# Arabidopsis thaliana Ferritin-3, chloroplastic (FER3)

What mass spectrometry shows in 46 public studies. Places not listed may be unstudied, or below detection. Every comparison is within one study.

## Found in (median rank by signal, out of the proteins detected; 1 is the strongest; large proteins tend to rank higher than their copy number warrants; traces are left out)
- mature pollen | #250 of 3700 (1 study)
- cultured cells | #580 of 4700 (2 studies, 390 to 770)
- cell suspension culture | #680 of 4800 (1 study)
- whole plant | #1000 of 4600 (4 studies, 630 to 1300)
- seedling | #1200 of 3800 (15 studies, middle half 980 to 1400)
- root | #1800 of 6600 (5 studies, 1200 to 2900)
- leaf | #1200 of 2800 (9 studies, middle half 1100 to 1600)
- shoot | #1700 of 5200 (4 studies, 1200 to 2100)
- rosette | #1700 of 3800 (3 studies, 1300 to 2000)
- seed | #3500 of 7800 (1 study)

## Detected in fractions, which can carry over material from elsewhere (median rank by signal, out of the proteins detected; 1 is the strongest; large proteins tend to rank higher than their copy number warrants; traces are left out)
- cell suspension culture, soluble fraction | #190 of 6000 (1 study)
- cultured cells, clathrin-coated vesicles | #480 of 3400 (1 study)

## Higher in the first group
- leaves of hydroponically grown Arabidopsis thaliana Col-0 wild-type plants; cold (5 °C, 7 days) at low light vs 20 °C at standard light, both with dexamethasone: 3.5×
- apoplastic cell wall-associated proteins extracted with CaCl2 from rosettes of Arabidopsis thaliana accession Col-0; cold acclimation vs non-acclimated: 2.4× (n=4)
- whole seedlings of Arabidopsis thaliana Col-0 grown 3 days in the dark; 24 h white light vs 0 h (etiolated): 3.1× (n=3)
- whole seedlings of Arabidopsis thaliana Col-0 grown 3 days in the dark; 48 h white light vs 0 h (etiolated): 3.7× (n=3)
- whole seedlings of Arabidopsis thaliana Col-0 grown 3 days in the dark; 72 h white light vs 0 h (etiolated): 3.9× (n=3)
- whole seedlings of Arabidopsis thaliana Col-0 grown 3 days in the dark; 96 h white light vs 0 h (etiolated): 3.3× (n=3)
- 6-day-old Arabidopsis thaliana Col-0 seedlings; lincomycin vs untreated, in Col-0: 1.8× (n=3)
- Arabidopsis thaliana cell suspension cultures; light-grown vs dark-grown: 2.7× (n=4)

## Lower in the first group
- seedlings of Arabidopsis thaliana Col-0; 150 mM NaCl for 2 days vs untreated, in Col-0: 3.7× (n=3)
- 12-day-old Arabidopsis thaliana seedlings; snap33-1 mutant vs wild type: 2.1× (n=3)
- whole Arabidopsis thaliana plants; var1-1 mutant vs wild type, at 22 °C: 1.7× (n=3)

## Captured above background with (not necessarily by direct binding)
- anti-GFP pull-downs from Arabidopsis thaliana seedlings; GFP-FREE1 pull-down vs GFP alone: quantified only in GFP-FREE1 (n=3)